Title: Saccharomyces cerevisiae SIP18 (Protein SIP18)

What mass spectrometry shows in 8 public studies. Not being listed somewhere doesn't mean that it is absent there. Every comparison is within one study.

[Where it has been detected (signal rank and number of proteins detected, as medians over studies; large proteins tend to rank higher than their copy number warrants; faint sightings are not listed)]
  colonies | rank 140 of 2500 (1 study)
  yeast bread (Triticum aestivum with Saccharomyces cerevisiae) | rank 210 of 1400 (1 study)

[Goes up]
  BY4741 yeast cells grown in glycerol medium; 4 h at 37 °C vs 25 °C, wild type: 22x (n=4)
  Saccharomyces cerevisiae BY4741 cells; 2 h glycerol at 37°C vs glucose, wild type: quantified only in WT glycerol (n=4)
  whole cells of Saccharomyces cerevisiae strain BY4741; oleate vs glucose as carbon source: 2.5x (n=4)

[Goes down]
  Saccharomyces cerevisiae P1 strain colonies grown 4 days on GMA medium; whi2 deletion vs wild type: 1.7x (n=3)
  Saccharomyces cerevisiae P1 strain colonies grown 4 days on GMA medium; psr1 psr2 double deletion vs wild type: 1.8x (n=3)
  glucose-limited chemostat cultures of Saccharomyces cerevisiae CEN.PK113-7D; two-compartment scale-down system with glucose gradients vs single well-mixed chemostat: 4x (n=18)
  Saccharomyces cerevisiae cells grown on synthetic minimal glucose medium for 24 h; PMR1 deletion vs wild type: 3.5x (n=3)
  Saccharomyces cerevisiae W303-derived yeast cells; pho81 deletion vs wild type, both under phosphate starvation: 10x (n=3)
  Saccharomyces cerevisiae W303-derived yeast cells; atg13 pho81 double deletion vs wild type, both under phosphate starvation: 8.6x (n=3)